# Protein content of cells dissociated from mouse lung (total lysate) (1 to 479 of 2878)

Mouse lungs were minced and digested with collagenase and DNase, filtered into a single-cell suspension and treated to lyse red blood cells. The cells were then lysed whole and analysed by label-free mass spectrometry as a reference for a nucleic acid-binding protein capture method.

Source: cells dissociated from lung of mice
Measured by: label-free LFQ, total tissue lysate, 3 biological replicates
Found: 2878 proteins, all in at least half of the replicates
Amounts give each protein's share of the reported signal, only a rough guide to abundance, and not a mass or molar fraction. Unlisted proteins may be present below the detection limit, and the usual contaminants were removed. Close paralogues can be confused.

Rank	Gene name	Protein name	Abundance (%)
1	Actg1	Actin, cytoplasmic 2	3.8
2	Cbr2	Carbonyl reductase [NADPH] 2	3.4
3	Aldh2	Aldehyde dehydrogenase, mitochondrial	1.8
4	Atp5f1b	ATP synthase F(1) complex catalytic subunit beta, mitochondrial	1.4
5	Atp5f1a	ATP synthase F(1) complex subunit alpha, mitochondrial	1.2
6	Mdh2	Malate dehydrogenase, mitochondrial	0.9
7	Hspa8	Heat shock cognate 71 kDa protein	0.88
8	Msn	Moesin	0.86
9	Anxa2	Annexin A2	0.79
10	Hspa5	Endoplasmic reticulum chaperone BiP	0.77
11	Pdia3	Protein disulfide-isomerase A3	0.67
12	Flna	Filamin-A	0.64
13	Slc25a5	ADP/ATP translocase 2	0.6
14	Tln1	Talin-1	0.6
15	Anxa5	Annexin A5	0.58
16	Hspd1	60 kDa heat shock protein, mitochondrial	0.55
17	Aco2	Aconitate hydratase, mitochondrial	0.53
18	Hsp90b1	Endoplasmin	0.52
19	Myh9	Myosin-9	0.51
20	Scgb1a1	Uteroglobin	0.51
21	Ppia	Peptidyl-prolyl cis-trans isomerase A	0.5
22	Tuba1b	Tubulin alpha-1B chain	0.5
23	Lcp1	Plastin-2	0.5
24	Calr	Calreticulin	0.49
25	Got2	Aspartate aminotransferase, mitochondrial	0.48
26	Anxa6	Annexin A6	0.48
27	Ces1d	Carboxylesterase 1D	0.45
28	Ager	Advanced glycosylation end product-specific receptor	0.44
29	Cfl1	Cofilin-1	0.43
30	Pkm	Pyruvate kinase PKM	0.41
31	Idh2	Isocitrate dehydrogenase [NADP], mitochondrial	0.41
32	Fmo2	Dimethylaniline monooxygenase [N-oxide-forming] 2	0.41
33	Vcl	Vinculin	0.41
34	Ogdh	2-oxoglutarate dehydrogenase complex component E1	0.39
35	Pc	Pyruvate carboxylase, mitochondrial	0.38
36	Tubb4b	Tubulin beta-4B chain	0.38
37	Vdac1	Non-selective voltage-gated ion channel VDAC1	0.37
38	Hsp90ab1	Heat shock protein HSP 90-beta	0.37
39	Cap1	Adenylyl cyclase-associated protein 1	0.36
40	Psap	Prosaposin	0.36
41	Acaa2	3-ketoacyl-CoA thiolase, mitochondrial	0.36
42	P4hb	Protein disulfide-isomerase	0.35
43	Por	NADPH--cytochrome P450 reductase	0.35
44	Cat	Catalase	0.34
45	Acadl	Long-chain specific acyl-CoA dehydrogenase, mitochondrial	0.34
46	Gnb1	Guanine nucleotide-binding protein G(I)/G(S)/G(T) subunit beta-1	0.33
47	Vim	Vimentin	0.33
48	Uqcrc2	Cytochrome b-c1 complex subunit 2, mitochondrial	0.33
49	Ctsd	Cathepsin D	0.32
50	Pfn1	Profilin-1	0.32
51	Aldh6a1	Methylmalonate-semialdehyde/malonate-semialdehyde dehydrogenase [acylating], mitochondrial	0.32
52	Alcam	CD166 antigen	0.32
53	Sdha	Succinate dehydrogenase [ubiquinone] flavoprotein subunit, mitochondrial	0.31
54	Dld	Dihydrolipoyl dehydrogenase, mitochondrial	0.31
55	Cyp2f2	Cytochrome P450 2F2	0.31
56	Gapdh	Glyceraldehyde-3-phosphate dehydrogenase	0.31
57	Hspa9	Stress-70 protein, mitochondrial	0.3
58	Oat	Ornithine aminotransferase, mitochondrial	0.3
59	Cox4i1	Cytochrome c oxidase subunit 4 isoform 1, mitochondrial	0.3
60	Glud1	Glutamate dehydrogenase 1, mitochondrial	0.3
61	Itga2b	Integrin alpha-IIb	0.3
62	Taldo1	Transaldolase	0.29
63	Eno1	Alpha-enolase	0.28
64	Chil3	Chitinase-like protein 3	0.28
65	Anxa1	Annexin A1	0.28
66	Tkt	Transketolase	0.27
67	Hadh	Hydroxyacyl-coenzyme A dehydrogenase, mitochondrial	0.27
68	Uqcrc1	Cytochrome b-c1 complex subunit 1, mitochondrial	0.26
69	Hspe1	10 kDa heat shock protein, mitochondrial	0.26
70	Cox5a	Cytochrome c oxidase subunit 5A, mitochondrial	0.26
71	Atp5po	ATP synthase peripheral stalk subunit OSCP, mitochondrial	0.26
72	Ftl1	Ferritin light chain 1	0.25
73	Tagln2	Transgelin-2	0.25
74	Cyb5a	Cytochrome b5	0.25
75	Atp5pd	ATP synthase peripheral stalk subunit d, mitochondrial	0.24
76	Icam1	Intercellular adhesion molecule 1	0.24
77	Etfa	Electron transfer flavoprotein subunit alpha, mitochondrial	0.24
78	Ctsh	Pro-cathepsin H	0.24
79	Anxa3	Annexin A3	0.23
80	Ctsc	Dipeptidyl peptidase 1	0.23
81	Atp5f1c	ATP synthase F(1) complex subunit gamma, mitochondrial	0.23
82	Eef1a1	Elongation factor 1-alpha 1	0.22
83	Hsd11b1	11-beta-hydroxysteroid dehydrogenase 1	0.22
84	Tst	Thiosulfate sulfurtransferase	0.21
85	Itgb1	Integrin beta-1	0.21
86	Prdx2	Peroxiredoxin-2	0.21
87	Tubb1	Tubulin beta-1 chain	0.21
88	Myof	Myoferlin	0.21
89	Rap1b	Ras-related protein Rap-1b	0.21
90	Fth1	Ferritin heavy chain	0.21
91	Calm3/Calm2/Calm1/…	Calmodulin-3	0.21
92	Hadha	Trifunctional enzyme subunit alpha, mitochondrial	0.21
93	Phb2	Prohibitin-2	0.21
94	Rhoa	Transforming protein RhoA	0.2
95	Etfb	Electron transfer flavoprotein subunit beta	0.2
96	Ywhaz	14-3-3 protein zeta/delta	0.2
97	Wdr1	WD repeat-containing protein 1	0.2
98	Canx	Calnexin	0.2
99	Prdx5	Peroxiredoxin-5, mitochondrial	0.19
100	Vcp	Transitional endoplasmic reticulum ATPase	0.19
101	Vdac2	Non-selective voltage-gated ion channel VDAC2	0.19
102	Prdx1	Peroxiredoxin-1	0.19
103	S100a9	Protein S100-A9	0.19
104	Nme2	Nucleoside diphosphate kinase B	0.19
105	Cavin2	Caveolae-associated protein 2	0.18
106	Suclg1	Succinate--CoA ligase [ADP/GDP-forming] subunit alpha, mitochondrial	0.18
107	Slc25a3	Solute carrier family 25 member 3	0.18
108	Npc2	NPC intracellular cholesterol transporter 2	0.18
109	Atp1a1	Sodium/potassium-transporting ATPase subunit alpha-1	0.18
110	Ctnna1	Catenin alpha-1	0.18
111	Hadhb	Trifunctional enzyme subunit beta, mitochondrial	0.18
112	Actc1	Actin, alpha cardiac muscle 1	0.18
113	Slc25a4	ADP/ATP translocase 1	0.18
114	Pcyox1	Prenylcysteine oxidase 1	0.17
115	Myl6	Myosin light polypeptide 6	0.17
116	Sod2	Superoxide dismutase [Mn], mitochondrial	0.17
117	Echs1	Enoyl-CoA hydratase, mitochondrial	0.17
118	Tufm	Elongation factor Tu, mitochondrial	0.17
119	Apoa1	Apolipoprotein A-I	0.17
120	Anxa4	Annexin A4	0.17
121	Lgals1	Galectin-1	0.17
122	Itgb3	Integrin beta-3	0.17
123	Pdha1	Pyruvate dehydrogenase E1 component subunit alpha, somatic form, mitochondrial	0.17
124	S100a10	Protein S100-A10	0.17
125	Actn4	Alpha-actinin-4	0.17
126	Itga3	Integrin alpha-3	0.16
127	Ctss	Cathepsin S	0.16
128	Ephx1	Epoxide hydrolase 1	0.16
129	Maob	Amine oxidase [flavin-containing] B	0.16
130	Actn1	Alpha-actinin-1	0.16
131	Pcca	Propionyl-CoA carboxylase alpha chain, mitochondrial	0.15
132	Rac1	Ras-related C3 botulinum toxin substrate 1	0.15
133	Cox5b	Cytochrome c oxidase subunit 5B, mitochondrial	0.15
134	Tpm4	Tropomyosin alpha-4 chain	0.15
135	Sptan1	Spectrin alpha chain, non-erythrocytic 1	0.15
136	Apoa4	Apolipoprotein A-IV	0.15
137	Ran	GTP-binding nuclear protein Ran	0.15
138	Esyt1	Extended synaptotagmin-1	0.15
139	Ywhae	14-3-3 protein epsilon	0.15
140	Idh3a	Isocitrate dehydrogenase [NAD] subunit alpha, mitochondrial	0.15
141	Cd36	Platelet glycoprotein 4	0.15
142	Fgg	Fibrinogen gamma chain	0.14
143	Pdhb	Pyruvate dehydrogenase E1 component subunit beta, mitochondrial	0.14
144	Sftpb	Pulmonary surfactant-associated protein B	0.14
145	Pdia4	Protein disulfide-isomerase A4	0.14
146	Prdx6	Peroxiredoxin-6	0.14
147	Ldha	L-lactate dehydrogenase A chain	0.13
148	Prdx3	Thioredoxin-dependent peroxide reductase, mitochondrial	0.13
149	Dpysl2	Dihydropyrimidinase-related protein 2	0.13
150	Fgb	Fibrinogen beta chain	0.13
151	Fermt3	Fermitin family homolog 3	0.13
152	Anxa11	Annexin A11	0.13
153	Eef2	Elongation factor 2	0.13
154	Sod1	Superoxide dismutase [Cu-Zn]	0.13
155	H2-D1/H2-L	H-2 class I histocompatibility antigen, D-B alpha chain	0.13
156	Krt8	Keratin, type II cytoskeletal 8	0.12
157	Selenbp1/Selenbp2	Methanethiol oxidase	0.12
158	Phb1	Prohibitin 1	0.12
159	Sdhb	Succinate dehydrogenase [ubiquinone] iron-sulfur subunit, mitochondrial	0.12
160	Gsn	Gelsolin	0.12
161	Ndufs1	NADH-ubiquinone oxidoreductase 75 kDa subunit, mitochondrial	0.12
162	Vdac3	Non-selective voltage-gated ion channel VDAC3	0.12
163	Gprc5a	Retinoic acid-induced protein 3	0.12
164	Pccb	Propionyl-CoA carboxylase beta chain, mitochondrial	0.12
165	Arhgdia	Rho GDP-dissociation inhibitor 1	0.12
166	Lrp1	Prolow-density lipoprotein receptor-related protein 1	0.12
167	Ca2	Carbonic anhydrase 2	0.12
168	Acat1	Acetyl-CoA acetyltransferase, mitochondrial	0.12
169	Gnai2	Guanine nucleotide-binding protein G(i) subunit alpha-2	0.12
170	Cyc1	Cytochrome c1, heme protein, mitochondrial	0.12
171	Dlat	Dihydrolipoyllysine-residue acetyltransferase component of pyruvate dehydrogenase complex, mitochondrial	0.12
172	H2-K1	H-2 class I histocompatibility antigen, K-B alpha chain	0.12
173	Aldh1a1	Aldehyde dehydrogenase 1A1	0.12
174	Eci1	Enoyl-CoA delta isomerase 1, mitochondrial	0.12
175	Ace	Angiotensin-converting enzyme	0.12
176	Rpn1	Dolichyl-diphosphooligosaccharide--protein glycosyltransferase subunit 1	0.11
177	Rab11b/Rab11a	Ras-related protein Rab-11B	0.11
178	Asah1	Acid ceramidase	0.11
179	Akr1b1	Aldo-keto reductase family 1 member B1	0.11
180	Uqcrb	Cytochrome b-c1 complex subunit 7	0.11
181	Pon3	Serum paraoxonase/lactonase 3	0.11
182	Dlst	Dihydrolipoyllysine-residue succinyltransferase component of 2-oxoglutarate dehydrogenase complex, mitochondrial	0.11
183	Immt	MICOS complex subunit Mic60	0.11
184	Atp5mf	ATP synthase F(0) complex subunit f, mitochondrial	0.11
185	Krt19	Keratin, type I cytoskeletal 19	0.11
186	Acadvl	Very long-chain specific acyl-CoA dehydrogenase, mitochondrial	0.11
187	Esam	Endothelial cell-selective adhesion molecule	0.11
188	Etfdh	Electron transfer flavoprotein-ubiquinone oxidoreductase, mitochondrial	0.11
189	Atp5me	ATP synthase F(0) complex subunit e, mitochondrial	0.11
190	Cyb5b	Cytochrome b5 type B	0.11
191	Usp48	Ubiquitin carboxyl-terminal hydrolase 48	0.11
192	Gnb2	Guanine nucleotide-binding protein G(I)/G(S)/G(T) subunit beta-2	0.11
193	Atp5pb	ATP synthase peripheral stalk subunit b, mitochondrial	0.11
194	Iqgap1	Ras GTPase-activating-like protein IQGAP1	0.1
195	Sptbn1	Spectrin beta chain, non-erythrocytic 1	0.1
196	Gdi2	Rab GDP dissociation inhibitor beta	0.1
197	Idh1	Isocitrate dehydrogenase [NADP] cytoplasmic	0.1
198	Serpinb1a	Leukocyte elastase inhibitor A	0.1
199	Alox12	Polyunsaturated fatty acid lipoxygenase ALOX12	0.1
200	Tspan8	Tetraspanin-8	0.1
201	Tpp1	Tripeptidyl-peptidase 1	0.1
202	Ganab	Neutral alpha-glucosidase AB	0.1
203	Ctsz	Cathepsin Z	0.099
204	Gstm1	Glutathione S-transferase Mu 1	0.099
205	Cdc42	Cell division control protein 42 homolog	0.099
206	Atp2a2	Sarcoplasmic/endoplasmic reticulum calcium ATPase 2	0.098
207	Cyp4b1	Cytochrome P450 4B1	0.097
208	Itgb2	Integrin beta-2	0.096
209	F11r	Junctional adhesion molecule A	0.096
210	Apmap	Adipocyte plasma membrane-associated protein	0.096
211	Ivd	Isovaleryl-CoA dehydrogenase, mitochondrial	0.095
212	Cndp2	Cytosolic non-specific dipeptidase	0.095
213	Pdia6	Protein disulfide-isomerase A6	0.095
214	Plec	Plectin	0.095
215	Ctsb	Cathepsin B	0.095
216	Mdh1	Malate dehydrogenase, cytoplasmic	0.095
217	Hibadh	3-hydroxyisobutyrate dehydrogenase, mitochondrial	0.094
218	Lamp1	Lysosome-associated membrane glycoprotein 1	0.094
219	Dpp4	Dipeptidyl peptidase 4	0.092
220	Acadm	Medium-chain specific acyl-CoA dehydrogenase, mitochondrial	0.092
221	Txn	Thioredoxin	0.092
222	Lyz2	Lysozyme C-2	0.091
223	Fmo1	Flavin-containing monooxygenase 1	0.091
224	Samhd1	Deoxynucleoside triphosphate triphosphohydrolase SAMHD1	0.09
225	Tpi1	Triosephosphate isomerase	0.089
226	Ak3	GTP:AMP phosphotransferase AK3, mitochondrial	0.089
227	Atp5f1d	ATP synthase F(1) complex subunit delta, mitochondrial	0.089
228	Cyp2b10	Cytochrome P450 2B10	0.088
229	Fga	Fibrinogen alpha chain	0.087
230	Polrmt	DNA-directed RNA polymerase, mitochondrial	0.087
231	Pgk1	Phosphoglycerate kinase 1	0.086
232	Hnrnpu	Heterogeneous nuclear ribonucleoprotein U	0.085
233	Prkcsh	Glucosidase 2 subunit beta	0.085
234	Cotl1	Coactosin-like protein	0.085
235	Ifi30	Gamma-interferon-inducible lysosomal thiol reductase	0.084
236	Ndufa4	Cytochrome c oxidase subunit NDUFA4	0.084
237	Hsp90aa1	Heat shock protein HSP 90-alpha	0.083
238	Cltc	Clathrin heavy chain 1	0.083
239	Ndufv1	NADH dehydrogenase [ubiquinone] flavoprotein 1, mitochondrial	0.083
240	Nceh1	Neutral cholesterol ester hydrolase 1	0.083
241	Aifm1	Apoptosis-inducing factor 1, mitochondrial	0.082
242	Suclg2	Succinate--CoA ligase [GDP-forming] subunit beta, mitochondrial	0.082
243	Acot2	Acyl-coenzyme A thioesterase 2, mitochondrial	0.082
244	Hyou1	Hypoxia up-regulated protein 1	0.081
245	Atp1b1	Sodium/potassium-transporting ATPase subunit beta-1	0.081
246	Cox6a1	Cytochrome c oxidase subunit 6A1, mitochondrial	0.081
247	Oxct1	Succinyl-CoA:3-ketoacid coenzyme A transferase 1, mitochondrial	0.08
248	Sfxn3	Sideroflexin-3	0.08
249	Hnrnpa2b1	Heterogeneous nuclear ribonucleoproteins A2/B1	0.079
250	B2m	Beta-2-microglobulin	0.079
251	Scp2	Sterol carrier protein 2	0.078
252	Gpx1	Glutathione peroxidase 1	0.077
253	Plek	Pleckstrin	0.077
254	Aldh4a1	Delta-1-pyrroline-5-carboxylate dehydrogenase, mitochondrial	0.076
255	Pgrmc1	Membrane-associated progesterone receptor component 1	0.075
256	Maoa	Amine oxidase [flavin-containing] A	0.075
257	Dstn	Destrin	0.075
258	Acsl1	Long-chain-fatty-acid--CoA ligase 1	0.075
259	Tmsb4x	Thymosin beta-4	0.075
260	Bcam	Basal cell adhesion molecule	0.074
261	Gatd3	Glutamine amidotransferase-like class 1 domain-containing protein 3, mitochondrial	0.073
262	Tf	Serotransferrin	0.073
263	Ctnnb1	Catenin beta-1	0.073
264	Ndufa12	NADH dehydrogenase [ubiquinone] 1 alpha subcomplex subunit 12	0.073
265	Sqor	Sulfide:quinone oxidoreductase, mitochondrial	0.072
266	Atp5pf	ATP synthase peripheral stalk subunit F6, mitochondrial	0.072
267	Acss1	Acetyl-coenzyme A synthetase 2-like, mitochondrial	0.072
268	Bphl	Serine hydrolase BPHL	0.072
269	Hnrnpk	Heterogeneous nuclear ribonucleoprotein K	0.071
270	Uggt1	UDP-glucose:glycoprotein glucosyltransferase 1	0.071
271	Ank1	Ankyrin-1	0.071
272	Itga1	Integrin alpha-1	0.071
273	Mal2	Protein MAL2	0.07
274	Aldh9a1	4-trimethylaminobutyraldehyde dehydrogenase	0.07
275	Gpi	Glucose-6-phosphate isomerase	0.069
276	Rpl4	Large ribosomal subunit protein uL4	0.068
277	Cavin1	Caveolae-associated protein 1	0.068
278	Cs	Citrate synthase, mitochondrial	0.067
279	Podxl	Podocalyxin	0.067
280	Ndufab1	Acyl carrier protein, mitochondrial	0.067
281	Enpep	Glutamyl aminopeptidase	0.067
282	Pnp	Purine nucleoside phosphorylase	0.066
283	Bin2	Bridging integrator 2	0.066
284	Uba1	Ubiquitin-like modifier-activating enzyme 1	0.065
285	Hnrnpa3	Heterogeneous nuclear ribonucleoprotein A3	0.065
286	Mrc1	Macrophage mannose receptor 1	0.064
287	Lgals3	Galectin-3	0.064
288	Gnaq	Guanine nucleotide-binding protein G(q) subunit alpha	0.064
289	Slc44a2	Choline transporter-like protein 2	0.063
290	Rab7a	Ras-related protein Rab-7a	0.063
291	Ralb	Ras-related protein Ral-B	0.062
292	Acaa1a	3-ketoacyl-CoA thiolase A, peroxisomal	0.062
293	Capza2	F-actin-capping protein subunit alpha-2	0.061
294	Arpc1b	Actin-related protein 2/3 complex subunit 1B	0.06
295	Inmt	Indolethylamine N-methyltransferase	0.06
296	Cnn2	Calponin-2	0.06
297	Ctnnd1	Catenin delta-1	0.059
298	Itga6	Integrin alpha-6	0.059
299	Ddost	Dolichyl-diphosphooligosaccharide--protein glycosyltransferase 48 kDa subunit	0.059
300	Ndufs2	NADH dehydrogenase [ubiquinone] iron-sulfur protein 2, mitochondrial	0.059
301	Anxa7	Annexin A7	0.058
302	H2-Ab1	H-2 class II histocompatibility antigen, A beta chain	0.058
303	Erp44	Endoplasmic reticulum resident protein 44	0.058
304	Fh	Fumarate hydratase, mitochondrial	0.058
305	Aldoa	Fructose-bisphosphate aldolase A	0.058
306	Cisd1	CDGSH iron-sulfur domain-containing protein 1	0.057
307	Zyx	Zyxin	0.057
308	Capg	Macrophage-capping protein	0.057
309	Vat1	Synaptic vesicle membrane protein VAT-1 homolog	0.057
310	Hibch	3-hydroxyisobutyryl-CoA hydrolase, mitochondrial	0.056
311	Ptprc	Receptor-type tyrosine-protein phosphatase C	0.056
312	Gpd2	Glycerol-3-phosphate dehydrogenase, mitochondrial	0.056
313	Uqcrq	Cytochrome b-c1 complex subunit 8	0.056
314	Ptgs1	Prostaglandin G/H synthase 1	0.056
315	Atp2a3	Sarcoplasmic/endoplasmic reticulum calcium ATPase 3	0.056
316	Pgd	6-phosphogluconate dehydrogenase, decarboxylating	0.056
317	Tpm2	Tropomyosin beta chain	0.055
318	Rtn4	Reticulon-4	0.055
319	Mtco2	Cytochrome c oxidase subunit 2	0.055
320	Uqcrfs1	Cytochrome b-c1 complex subunit Rieske, mitochondrial	0.055
321	Fabp5	Fatty acid-binding protein 5	0.054
322	Rab6a	Ras-related protein Rab-6A	0.054
323	Clic1	Chloride intracellular channel protein 1	0.054
324	Gusb	Beta-glucuronidase	0.054
325	Pygl	Glycogen phosphorylase, liver form	0.054
326	Slc25a10	Mitochondrial dicarboxylate carrier	0.054
327	Ndufs3	NADH dehydrogenase [ubiquinone] iron-sulfur protein 3, mitochondrial	0.054
328	Stim1	Stromal interaction molecule 1	0.054
329	Decr1	2,4-dienoyl-CoA reductase [(3E)-enoyl-CoA-producing], mitochondrial	0.054
330	Sucla2	Succinate--CoA ligase [ADP-forming] subunit beta, mitochondrial	0.053
331	Actr3	Actin-related protein 3	0.053
332	Bcat2	Branched-chain-amino-acid aminotransferase, mitochondrial	0.053
333	Me2	NAD-dependent malic enzyme, mitochondrial	0.053
334	G6pdx	Glucose-6-phosphate 1-dehydrogenase X	0.052
335	Ndufs6	NADH dehydrogenase [ubiquinone] iron-sulfur protein 6, mitochondrial	0.052
336	Rps27a/Ubb/Ubc	Ubiquitin-ribosomal protein eS31 fusion protein	0.052
337	Hk1	Hexokinase-1	0.052
338	Arpc2	Actin-related protein 2/3 complex subunit 2	0.052
339	Rhog	Rho-related GTP-binding protein RhoG	0.052
340	Naxd	ATP-dependent (S)-NAD(P)H-hydrate dehydratase	0.052
341	Atp5mg	ATP synthase F(0) complex subunit g, mitochondrial	0.052
342	Dbi	Acyl-CoA-binding protein	0.052
343	Ndufa10	NADH dehydrogenase [ubiquinone] 1 alpha subcomplex subunit 10, mitochondrial	0.051
344	Capzb	F-actin-capping protein subunit beta	0.051
345	Pecam1	Platelet endothelial cell adhesion molecule	0.051
346	Ywhah	14-3-3 protein eta	0.051
347	Psma1	Proteasome subunit alpha type-1	0.051
348	Tpm3	Tropomyosin alpha-3 chain	0.051
349	Tmsb10	Thymosin beta-10	0.051
350	Hsd17b4	Peroxisomal multifunctional enzyme type 2	0.05
351	Atp6v1a	V-type proton ATPase catalytic subunit A	0.05
352	Fhl1	Four and a half LIM domains protein 1	0.05
353	Cd44	CD44 antigen	0.05
354	Rpn2	Dolichyl-diphosphooligosaccharide--protein glycosyltransferase subunit 2	0.05
355	Lta4h	Leukotriene A-4 hydrolase	0.05
356	Treml1	Trem-like transcript 1 protein	0.049
357	Nptn	Neuroplastin	0.049
358	Tmed10	Transmembrane emp24 domain-containing protein 10	0.049
359	Ctsa	Lysosomal protective protein	0.049
360	Rpl7a	Large ribosomal subunit protein eL8	0.049
361	Nipsnap2	Protein NipSnap homolog 2	0.048
362	Stom	Stomatin	0.048
363	Arhgdib	Rho GDP-dissociation inhibitor 2	0.047
364	Slc25a12	Electrogenic aspartate/glutamate antiporter SLC25A12, mitochondrial	0.047
365	Gna13	Guanine nucleotide-binding protein subunit alpha-13	0.047
366	Myl12b	Myosin regulatory light chain 12B	0.047
367	Lap3	Cytosol aminopeptidase	0.047
368	Eif4a1	Eukaryotic initiation factor 4A-I	0.046
369	Tubb2a/Tubb2b	Tubulin beta-2A chain	0.046
370	Hspa4	Heat shock 70 kDa protein 4	0.046
371	Ezr	Ezrin	0.046
372	Mccc2	Methylcrotonoyl-CoA carboxylase beta chain, mitochondrial	0.045
373	Pdlim1	PDZ and LIM domain protein 1	0.045
374	Hnrnpd	Heterogeneous nuclear ribonucleoprotein D0	0.045
375	Acot9/Acot10	Acyl-coenzyme A thioesterase 9, mitochondrial	0.045
376	Mgst1	Microsomal glutathione S-transferase 1	0.045
377	Lbr	Delta(14)-sterol reductase LBR	0.044
378	Idh3g	Isocitrate dehydrogenase [NAD] subunit gamma 1, mitochondrial	0.044
379	Hp	Haptoglobin	0.044
380	Stip1	Stress-induced-phosphoprotein 1	0.044
381	Mpc2	Mitochondrial pyruvate carrier 2	0.044
382	Pon1	Serum paraoxonase/arylesterase 1	0.044
383	Sftpa1	Pulmonary surfactant-associated protein A	0.043
384	Lonp1	Lon protease homolog, mitochondrial	0.043
385	Psma3	Proteasome subunit alpha type-3	0.043
386	Ehd1	EH domain-containing protein 1	0.043
387	Nherf2	Na(+)/H(+) exchange regulatory cofactor NHE-RF2	0.043
388	Prdx4	Peroxiredoxin-4	0.043
389	Cpt2	Carnitine O-palmitoyltransferase 2, mitochondrial	0.043
390	Slc25a11	Mitochondrial 2-oxoglutarate/malate carrier protein	0.043
391	Bsg	Basigin	0.042
392	Cd151	CD151 antigen	0.042
393	Bpgm	Bisphosphoglycerate mutase	0.042
394	Naxe	NAD(P)H-hydrate epimerase	0.042
395	Sord	Sorbitol dehydrogenase	0.042
396	Acsf2	Medium-chain acyl-CoA ligase ACSF2, mitochondrial	0.042
397	Ndufb9	NADH dehydrogenase [ubiquinone] 1 beta subcomplex subunit 9	0.042
398	Cyp2s1	Cytochrome P450 2S1	0.042
399	Cav2	Caveolin-2	0.042
400	Acads	Short-chain specific acyl-CoA dehydrogenase, mitochondrial	0.042
401	Psme1	Proteasome activator complex subunit 1	0.042
402	Crip1	Cysteine-rich protein 1	0.042
403	Nsf	Vesicle-fusing ATPase	0.042
404	Gstp1/Gstp2	Glutathione S-transferase P 1	0.042
405	Esd	S-formylglutathione hydrolase	0.041
406	Cd9	CD9 antigen	0.041
407	Gda	Guanine deaminase	0.041
408	Atic	Bifunctional purine biosynthesis protein ATIC	0.041
409	Mfge8	Lactadherin	0.041
410	Trap1	Heat shock protein 75 kDa, mitochondrial	0.041
411	Rab14	Ras-related protein Rab-14	0.041
412	Atp6v1b2	V-type proton ATPase subunit B, brain isoform	0.041
413	Ndufa8	NADH dehydrogenase [ubiquinone] 1 alpha subcomplex subunit 8	0.041
414	Ppa2	Inorganic pyrophosphatase 2, mitochondrial	0.04
415	Creg1	Protein CREG1	0.04
416	Txndc5	Thioredoxin domain-containing protein 5	0.04
417	Aldh3a2	Aldehyde dehydrogenase family 3 member A2	0.04
418	Mpp1	55 kDa erythrocyte membrane protein	0.04
419	Myh14	Myosin-14	0.04
420	Cav1	Caveolin-1	0.04
421	Eif5a/Eif5a2	Eukaryotic translation initiation factor 5A-1	0.039
422	Ilk	Scaffold protein ILK	0.039
423	Iars2	Isoleucine--tRNA ligase, mitochondrial	0.039
424	Pon2	Serum paraoxonase/arylesterase 2	0.039
425	Rps3	Small ribosomal subunit protein uS3	0.039
426	Lims1	LIM and senescent cell antigen-like-containing domain protein 1	0.039
427	Atp5mk	ATP synthase F(0) complex subunit k, mitochondrial	0.038
428	Pcbp1	Poly(rC)-binding protein 1	0.038
429	Apoh	Beta-2-glycoprotein 1	0.038
430	Hnrnpf	Heterogeneous nuclear ribonucleoprotein F	0.038
431	Acad9	Complex I assembly factor ACAD9, mitochondrial	0.038
432	Erp29	Endoplasmic reticulum resident protein 29	0.038
433	Tmx3	Protein disulfide-isomerase TMX3	0.038
434	Rpl7	Large ribosomal subunit protein uL30	0.038
435	Nomo1	BOS complex subunit NOMO1	0.038
436	Rack1	Small ribosomal subunit protein RACK1	0.038
437	Gsr	Glutathione reductase, mitochondrial	0.038
438	Pgam1	Phosphoglycerate mutase 1	0.037
439	Rnh1	Ribonuclease inhibitor	0.037
440	Pck2	Phosphoenolpyruvate carboxykinase [GTP], mitochondrial	0.037
441	Cxadr	Coxsackievirus and adenovirus receptor homolog	0.037
442	Gsto1	Glutathione S-transferase omega-1	0.037
443	Ywhab	14-3-3 protein beta/alpha	0.037
444	Atp2b1	Plasma membrane calcium-transporting ATPase 1	0.036
445	Rps3a	Small ribosomal subunit protein eS1	0.036
446	Coro1a	Coronin-1A	0.036
447	Cd74	H-2 class II histocompatibility antigen gamma chain	0.036
448	S100a8	Protein S100-A8	0.036
449	Cct3	T-complex protein 1 subunit gamma	0.036
450	Itga2	Integrin alpha-2	0.036
451	Mccc1	Methylcrotonoyl-CoA carboxylase subunit alpha, mitochondrial	0.036
452	Slc25a24	Mitochondrial adenyl nucleotide antiporter SLC25A24	0.035
453	Ehd4	EH domain-containing protein 4	0.035
454	Jup	Junction plakoglobin	0.035
455	Rpsa	Small ribosomal subunit protein uS2	0.035
456	Rras	Ras-related protein R-Ras	0.035
457	Itgav	Integrin alpha-V	0.035
458	Ak2	Adenylate kinase 2, mitochondrial	0.035
459	Lamp2	Lysosome-associated membrane glycoprotein 2	0.035
460	Thbd	Thrombomodulin	0.035
461	Naga	Alpha-N-acetylgalactosaminidase	0.035
462	Gstk1	Glutathione S-transferase kappa 1	0.035
463	Cyb5r3	NADH-cytochrome b5 reductase 3	0.034
464	Myl3	Myosin light chain 3	0.034
465	Pabpc1	Polyadenylate-binding protein 1	0.034
466	Blvrb	Flavin reductase (NADPH)	0.034
467	Cstb	Cystatin-B	0.034
468	Ndufa11	NADH dehydrogenase [ubiquinone] 1 alpha subcomplex subunit 11	0.034
469	Tpd52l2	Tumor protein D54	0.034
470	Psma7	Proteasome subunit alpha type-7	0.034
471	Ppif	Peptidyl-prolyl cis-trans isomerase F, mitochondrial	0.034
472	Rrbp1	Ribosome-binding protein 1	0.034
473	Dhrs1	Dehydrogenase/reductase SDR family member 1	0.034
474	Chchd3	MICOS complex subunit Mic19	0.034
475	Uqcrh	Cytochrome b-c1 complex subunit 6, mitochondrial	0.033
476	Apoe	Apolipoprotein E	0.033
477	Ptpn6	Tyrosine-protein phosphatase non-receptor type 6	0.033
478	Septin11	Septin-11	0.033
479	Sacm1l	Phosphatidylinositol-3-phosphatase SAC1	0.033

Lung-specific proteins rank high, including carbonyl reductase 2, club-cell uteroglobin (Scgb1a1) and the alveolar type I cell marker Ager.